Title: Protein content of whole Brucella abortus 544 cells from stationary-phase culture [1-239 of 1436]

Brucella abortus is a Gram-negative, facultative intracellular bacterium that causes brucellosis. Strain 544 was grown in rich medium to stationary phase and inactivated with phenol, and the bacterial pellet was freeze-dried. Proteins were extracted with Triton X-100, and material that did not dissolve was removed by centrifugation before digestion. This cell material serves as the reference against which proteins packaged into outer membrane vesicles can be compared.

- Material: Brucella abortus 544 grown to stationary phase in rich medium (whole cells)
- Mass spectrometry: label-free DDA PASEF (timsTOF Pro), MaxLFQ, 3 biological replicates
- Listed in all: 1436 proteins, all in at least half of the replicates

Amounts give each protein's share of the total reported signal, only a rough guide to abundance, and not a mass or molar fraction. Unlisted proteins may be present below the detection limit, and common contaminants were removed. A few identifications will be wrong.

gene_name	protein	amount (%)
sodC	Superoxide dismutase	4
BAB1_0722	OmpA-like transmembrane domain	1.8
omp2b	Porin Omp2b	1.4
omp31-1	OmpA-like transmembrane domain	1
BAB1_0116	Outer membrane protein, putative	0.89
BAB1_0587	DUF2267 domain-containing protein	0.89
omp10	Lipoprotein Omp10	0.86
BAB1_1336	Entericidin A/B family lipoprotein	0.82
BAB1_0591	Superoxide dismutase	0.81
BAB1_2150	Ferritin:DNA-binding protein Dps	0.77
BAB1_1351	Prokaryotic sulfate-/thiosulfate-binding protein:Bacterial extracellular solute-binding protein, family 1	0.74
rbsB-2	Periplasmic binding protein/LacI transcriptional regulator	0.73
BAB1_0368	Invasion protein B homolog BAB1_0368	0.71
BAB1_0238	Bacterial extracellular solute-binding protein, family 1	0.7
BAB2_0880	DUF3597 domain-containing protein	0.63
groEL	Chaperonin GroEL	0.59
omp19	Outer membrane lipoprotein omp19	0.57
BAB2_0938	Periplasmic binding protein/LacI transcriptional regulator	0.57
BAB2_0547	Probable sugar-binding periplasmic protein	0.57
BAB1_1129	Histone-like bacterial DNA-binding protein	0.56
pal	Peptidoglycan-associated lipoprotein	0.55
BAB1_1419	DUF2853 family protein	0.54
BAB1_1675	DNA gyrase, subunit B	0.54
rpsP	Small ribosomal subunit protein bS16	0.54
BAB1_1029	DUF2059 domain-containing protein	0.53
groES	Co-chaperonin GroES	0.52
BAB2_0868	DUF1269 domain-containing protein	0.51
atpE	ATP synthase subunit c	0.49
BAB2_0653	Lectin-like protein BA14k	0.48
BAB1_1593	Substrate-binding region of ABC-type glycine betaine transport system	0.46
hdeA	Probable acid stress chaperone HdeA	0.45
BAB1_1532	Cold-shock DNA-binding domain	0.44
BAB1_0247	ATP/GTP-binding site motif A (P-loop):Fumarylacetoacetate (FAA) hydrolase	0.43
tuf1	Elongation factor Tu	0.43
BAB2_0207	DUF4170 domain-containing protein	0.42
BAB2_0275	Lipoprotein	0.42
ahpD	Alkyl hydroperoxide reductase AhpD	0.4
BAB2_0356	DUF1737 domain-containing protein	0.4
BAB1_0863	DUF1476 domain-containing protein	0.39
htrA	Probable periplasmic serine endoprotease DegP-like	0.39
BAB1_0466	C-type lysozyme inhibitor domain-containing protein	0.38
BAB1_1543	Accessory factor UbiK family protein	0.38
BAB1_1579	OmpW family	0.38
BAB2_0328	2-oxoadipate dioxygenase/decarboxylase	0.37
trx-1	Thioredoxin	0.36
ppi	Probable peptidyl-prolyl cis-trans isomerase	0.36
ndk	Nucleoside diphosphate kinase	0.36
BAB1_0104	Prokaryotic sulfate-/thiosulfate-binding protein:Bacterial extracellular solute-binding protein, family 1	0.35
BAB1_0655	Antifreeze protein, type I	0.35
BAB1_0511	Lipoprotein, putative	0.34
dnaK	Chaperone protein DnaK	0.33
bamD	Outer membrane protein assembly factor BamD	0.33
BAB1_1295	Lipoprotein	0.33
bfr	Bacterioferritin	0.31
BAB1_1280	DUF3126 family protein	0.31
BAB2_0519	Bacterial periplasmic spermidine/putrescine-binding protein:Gliadin, alpha/beta:Bacterial extracellular solute-binding protei	0.3
BAB2_0177	Aldo/keto reductase	0.3
BAB1_0090	Aconitate hydratase	0.29
fabG	3-oxoacyl-[acyl-carrier-protein] reductase	0.29
BAB1_1641	PepSY domain-containing protein	0.29
ihfB	Integration host factor subunit beta	0.28
bamA	Outer membrane protein assembly factor BamA	0.28
wbkC	GDP-perosamine N-formyltransferase	0.27
BAB1_1213	Uncharacterized protein	0.27
ihfA	Integration host factor subunit alpha	0.26
BAB2_0665	Invasion associated locus B family protein	0.26
BAB1_0794	SmpA/OmlA	0.25
rplL	Large ribosomal subunit protein bL12	0.25
BAB1_0226	Substrate-binding region of ABC-type glycine betaine transport system	0.25
BAB1_0204	alcohol dehydrogenase	0.24
BAB2_0848	catalase	0.24
sucC	Succinate--CoA ligase	0.24
eno	Enolase	0.23
rpsI	Small ribosomal subunit protein uS9	0.23
BAB2_0494	Helix-turn-helix protein RpiR:Bacterial regulatory protein LacI, HTH motif:Sugar isomerase (SIS)	0.23
grpE	Protein GrpE	0.23
BAB2_0566	aldehyde dehydrogenase (NAD(+))	0.23
BAB1_1559	Ubiquinol-cytochrome c reductase iron-sulfur subunit	0.22
BAB1_1885	Mitochondrial inner membrane family protein	0.22
ccoQ	Cytochrome c oxidase, cbb3-type, CcoQ subunit	0.22
BAB1_0075	Uncharacterized protein	0.21
BAB1_1308	Lipoprotein	0.21
omp28	Immunoreactive 28 kDa outer membrane protein	0.21
BAB1_1187	Endoribonuclease L-PSP	0.21
BAB1_0491	Invasion associated locus B family protein	0.21
atpD	ATP synthase subunit beta	0.21
BAB1_0650	DUF2147 domain-containing protein	0.21
sucD	Succinate--CoA ligase	0.21
pepA	Probable cytosol aminopeptidase	0.2
atpF1	ATP synthase subunit b 1	0.2
BAB1_0991	DUF1508 domain-containing protein	0.2
mdh	Malate dehydrogenase	0.2
BAB2_0974	Bacterial extracellular solute-binding protein, family 5	0.2
clpB	Chaperone protein ClpB	0.2
ugpB	sn-glycerol-3-phosphate-binding periplasmic protein UgpB	0.2
BAB1_1830	LemA family	0.19
uvrA	UvrABC system protein A	0.19
BAB2_0282	Leu/Ile/Val-binding protein family	0.19
rpsO	Small ribosomal subunit protein uS15	0.19
BAB1_0630	Outer membrane lipoprotein-related protein	0.19
BAB1_1944	Parvulin-like PPIase	0.19
BAB1_0874	Acyl carrier protein AcpXL	0.19
leuS	Leucine--tRNA ligase	0.19
atpF2	ATP synthase subunit b 2	0.18
BAB1_1226	MotY protein:Bacterial outer membrane protein:OmpA/MotB domain	0.18
BAB2_0759	Uroporphyrin-III C-methyltransferase	0.18
BAB1_1495	Antifreeze protein, type I	0.18
cydA	Cytochrome bd ubiquinol oxidase, subunit I	0.18
ohr	Legume lectin, beta domain:OsmC-like protein	0.18
BAB1_2148	Lipoprotein, putative	0.18
sucB	Dihydrolipoyllysine-residue succinyltransferase component of 2-oxoglutarate dehydrogenase complex	0.18
frr	Ribosome-recycling factor	0.17
BAB1_1845	PDZ/DHR/GLGF domain:Tail specific protease:Carboxyl-terminal protease	0.17
BAB1_1738	DUF4164 family protein	0.17
rpsS	Small ribosomal subunit protein uS19	0.17
BAB2_0840	UPF0423 protein BAB2_0840	0.17
BAB1_1693	Basic-leucine zipper (BZIP) transcription factor	0.16
BAB1_1151	Pyruvate dehydrogenase E1 component subunit beta	0.16
acpP	Acyl carrier protein	0.16
BAB2_0187	Uncharacterized protein	0.16
rplI	Large ribosomal subunit protein bL9	0.16
tatA	Sec-independent protein translocase protein TatA	0.16
BAB2_0700	Bacterial extracellular solute-binding protein, family 5	0.15
BAB2_0444	enoyl-CoA hydratase	0.15
BAB1_1765	UPF0335 protein BAB1_1765	0.15
BAB1_1302	Membrane protein, putative	0.15
BAB1_2141	PBP domain-containing protein	0.15
BAB1_0404	Ancillary SecYEG translocon subunit	0.15
BAB1_1221	Isocitrate dehydrogenase	0.15
BAB1_1488	Choloylglycine hydrolase	0.15
BAB1_1794	Leu/Ile/Val-binding protein homolog 1	0.15
BAB1_1648	Periplasmic binding protein/LacI transcriptional regulator	0.15
zwf	Glucose-6-phosphate 1-dehydrogenase	0.15
BAB1_0343	Uncharacterized protein	0.15
BAB2_0699	Bacterial extracellular solute-binding protein, family 5	0.15
gap	Glyceraldehyde-3-phosphate dehydrogenase	0.15
BAB1_0521	DSBA oxidoreductase:Twin-arginine translocation pathway signal	0.15
etfB	Electron transfer flavoprotein subunit beta	0.14
BAB2_0296	KDPG and KHG aldolase	0.14
BAB1_1628	Putrescine-binding periplasmic protein	0.14
BAB1_1652	PepSY domain-containing protein	0.14
BAB2_0505	Lectin-like protein BA14k	0.14
BAB1_1333	Acyl-CoA dehydrogenase:Acyl-CoA dehydrogenase, C-terminal:Acyl-CoA dehydrogenase, central domain:Acyl-CoA dehydrogenase, N-te	0.14
BAB1_0589	ErfK/YbiS/YcfS/YnhG:Twin-arginine translocation pathway signal	0.14
dut	Deoxyuridine 5'-triphosphate nucleotidohydrolase	0.14
tal	Probable transaldolase	0.14
rpsT	Small ribosomal subunit protein bS20	0.14
rplT	Large ribosomal subunit protein bL20	0.14
BAB1_1075	3-mercaptopyruvate sulfurtransferase	0.14
rpsG	Small ribosomal subunit protein uS7	0.14
BAB2_0023	Leu/Ile/Val-binding protein homolog 4	0.14
rplR	Large ribosomal subunit protein uL18	0.13
BAB1_0729	DUF992 domain-containing protein	0.13
ubiG	Ubiquinone biosynthesis O-methyltransferase	0.13
BAB1_1041	ABC-type transport auxiliary lipoprotein component domain-containing protein	0.13
BAB1_1548	Lipoprotein, putative	0.13
BAB1_1190	Histidine triad (HIT) protein	0.13
BAB1_1070	NAD(P)H dehydrogenase (quinone)	0.13
ribH2	6,7-dimethyl-8-ribityllumazine synthase 2	0.13
aspC	Aminotransferase	0.13
ssb	Single-stranded DNA-binding protein	0.13
BAB2_0812	Putative ABC transporter peptide-binding protein BAB2_0812	0.13
BAB1_1117	Peptidyl-prolyl cis-trans isomerase	0.12
BAB1_1749	DUF1013 domain-containing protein	0.12
tig	Trigger factor	0.12
BAB1_2176	Glutelin:Lipoprotein YaeC family:NLPA lipoprotein	0.12
lpdA-2	Dihydrolipoyl dehydrogenase	0.12
cpoB	Cell division coordinator CpoB	0.12
rplD	Large ribosomal subunit protein uL4	0.12
BAB1_1528	Thioesterase superfamily	0.12
secB	Protein-export protein SecB	0.12
sucA	2-oxoglutarate dehydrogenase E1 component	0.12
ahcY	Adenosylhomocysteinase	0.12
hutH	Histidine ammonia-lyase	0.12
fucU	RbsD or FucU transport	0.12
BAB2_0538	Uridine kinase:Disease resistance protein:ATP/GTP-binding site motif A (P-loop):ABC transporter:AAA ATPase	0.12
atpA	ATP synthase subunit alpha	0.12
BAB1_0594	Transcriptional regulatory protein MucR	0.12
pepS	Thermophilic metalloprotease (M29)	0.12
rpsF	Small ribosomal subunit protein bS6	0.12
BAB1_1869	DUF4167 domain-containing protein	0.11
BAB1_1968	cysteine synthase	0.11
rplJ	Large ribosomal subunit protein uL10	0.11
rpsE	Small ribosomal subunit protein uS5	0.11
eryI	D-erythrulose-4-phosphate isomerase	0.11
gltA	Citrate synthase	0.11
BAB1_1919	Lipoprotein	0.11
tkt	Transketolase	0.11
BAB2_0644	UPF0173 metal-dependent hydrolase BAB2_0644	0.11
pgi	Glucose-6-phosphate isomerase	0.11
BAB2_0443	Thiolase	0.11
rplW	Large ribosomal subunit protein uL23	0.11
BAB1_0246	Short-chain dehydrogenase/reductase SDR:Glucose/ribitol dehydrogenase	0.11
BAB2_0327	aldehyde dehydrogenase (NAD(+))	0.11
ahpC	Alkyl hydroperoxide reductase C	0.11
BAB1_0191	Aminotransferase class-III:Maltose binding protein	0.11
BAB1_1784	Heme-binding protein	0.11
yajC	Sec translocon accessory complex subunit YajC	0.11
fmt	Methionyl-tRNA formyltransferase	0.11
pnp	Polyribonucleotide nucleotidyltransferase	0.11
BAB1_1160	Protein-export membrane protein SecG	0.1
rpmD	Large ribosomal subunit protein uL30	0.1
BAB1_2075	Calcium-binding EF-hand	0.1
etfA	Electron transfer flavoprotein subunit alpha	0.1
ureA2	Urease subunit gamma 2	0.1
gpmA	2,3-bisphosphoglycerate-dependent phosphoglycerate mutase	0.1
atpH	ATP synthase subunit delta	0.1
rpsJ	Small ribosomal subunit protein uS10	0.1
rpsD	Small ribosomal subunit protein uS4	0.1
rpsB	Small ribosomal subunit protein uS2	0.1
BAB1_1362	Periplasmic binding protein/LacI transcriptional regulator	0.1
rplU	Large ribosomal subunit protein bL21	0.1
BAB1_1671	Response regulator receiver	0.099
rplQ	Large ribosomal subunit protein bL17	0.099
fusA	Elongation factor G	0.099
tsf	Elongation factor Ts	0.099
rpmB	Large ribosomal subunit protein bL28	0.098
ftsH	ATP-dependent zinc metalloprotease FtsH	0.098
BAB2_0879	Bacterial extracellular solute-binding protein, family 1	0.098
BAB1_1729	Probable transcriptional regulatory protein BAB1_1729	0.098
BAB1_1214	Membrane protein, putative	0.097
BAB1_1676	PRC-barrel domain-containing protein	0.097
BAB2_0271	RNA-binding region RNP-1 (RNA recognition motif):TPR repeat	0.097
BAB2_0374	DUF2291 domain-containing protein	0.097
BAB1_1999	Lipoprotein	0.096
rpsQ	Small ribosomal subunit protein uS17	0.094
BAB1_1162	Parvulin-like PPIase	0.094
BAB1_1524	DUF1176 domain-containing protein	0.094
modA	Molybdenum ABC transporter, periplasmic binding protein	0.094
tolB	Tol-Pal system protein TolB	0.094
BAB1_0804	Polysaccharide export protein	0.093
hutU	Urocanate hydratase	0.093
BAB1_1814	Lipoprotein	0.093
aceF	Acetyltransferase component of pyruvate dehydrogenase complex	0.093
gloA	Aldoketomutase	0.092
BAB2_0975	DNA gyrase, subunit B:Short-chain dehydrogenase/reductase SDR:Glucose/ribitol dehydrogenase	0.092
narH	Cytochrome c heme-binding site:4Fe-4S ferredoxin, iron-sulfur binding domain:Nitrate reductase, beta subunit	0.091
BAB1_1967	Universal stress protein	0.091
BAB1_1109	glutaryl-CoA dehydrogenase (ETF)	0.091

Outer membrane proteins and lipoproteins such as Omp2b, Omp31, Omp10 and Omp19 rank high, alongside the superoxide dismutase SodC and several periplasmic solute-binding proteins. Cytoplasmic workhorses such as GroEL and elongation factor Tu sit somewhat lower than is typical for a bacterial lysate. The detergent extraction, with insoluble material discarded, may shift which components are recovered.